== Sus scrofa PDE12 (Phosphodiesterase 12) ==

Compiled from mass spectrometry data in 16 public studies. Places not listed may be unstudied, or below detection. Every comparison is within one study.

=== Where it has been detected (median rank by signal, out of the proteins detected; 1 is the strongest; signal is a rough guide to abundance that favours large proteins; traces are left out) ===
  pituitary gland; rank 1200 of 6400 (1 study)
  IPEC-J2 cells (Sus scrofa with Salmonella enterica); rank 1000 of 2100 (1 study)
  anterior pituitary cells; rank 2000 of 6400 (1 study)
  pancreatic ductal organoids; rank 2300 of 8300 (1 study)
  oocytes; rank 1100 of 1700 (1 study)
  IPEC-J2 cells; rank 1200 of 2000 (1 study)
  distal colon; rank 1600 of 3200 (1 study)
  liver; rank 2300 of 5600 (1 study)
  peripheral blood mononuclear cells; rank 1600 of 2800 (1 study)
  right ventricle; rank 2200 of 5000 (1 study)
  pancreas; rank 2500 of 6500 (2 studies, 2200 to 2900)
  right atrium; rank 2300 of 5200 (1 study)
  left ventricle; rank 2300 of 5000 (1 study)
  left atrium; rank 2400 of 5200 (1 study)
  granulosa cells; rank 2200 of 4300 (1 study)
  lung; rank 2700 of 6100 (1 study)
  cerebral cortex; rank 2400 of 4600 (1 study)
  caudate nucleus; rank 2700 of 5100 (1 study)
  heart left ventricle; rank 2300 of 3500 (1 study)
  lung; rank 2800 of 4600 (1 study)